== Zc3hc1 protein (Zc3hc1), Rattus norvegicus ==

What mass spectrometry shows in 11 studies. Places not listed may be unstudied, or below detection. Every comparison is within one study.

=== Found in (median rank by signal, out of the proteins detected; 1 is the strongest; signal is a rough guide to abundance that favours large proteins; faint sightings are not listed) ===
heart primordium	#2900 of 7200 (1 study)
thymus	#2200 of 3800 (1 study)
Sertoli cells	#2600 of 4400 (1 study)
primitive heart tube	#3600 of 7100 (1 study)
spermatocytes	#2900 of 4300 (1 study)
neurointermediate lobe of pituitary	#4000 of 7400 (2 studies, 3400 to 4500)
bone marrow mesenchymal stromal cells	#4000 of 7300 (1 study)
INS-1E cells	#4900 of 10000 (1 study)
cultured neuronal cells	#4100 of 6300 (1 study)
NR8383 cells	#4100 of 6000 (1 study)
kidney	#4900 of 7600 (2 studies)

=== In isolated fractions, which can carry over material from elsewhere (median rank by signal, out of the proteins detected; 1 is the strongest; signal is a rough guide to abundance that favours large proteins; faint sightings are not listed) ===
INS-1E cells, nucleus	#1200 of 9300 (1 study)

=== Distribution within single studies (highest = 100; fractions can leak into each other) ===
fractions of INS-1E cells: nucleus 100, whole 8, cytoplasm 5, membranes 3

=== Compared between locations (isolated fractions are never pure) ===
cytoplasm vs total lysate [Rattus norvegicus INS-1E cells]: 1.8× lower (n=3)
membrane fraction vs total lysate [Rattus norvegicus INS-1E cells]: 3.6× lower (n=3)
nucleus vs total lysate [Rattus norvegicus INS-1E cells]: 12× higher (n=3)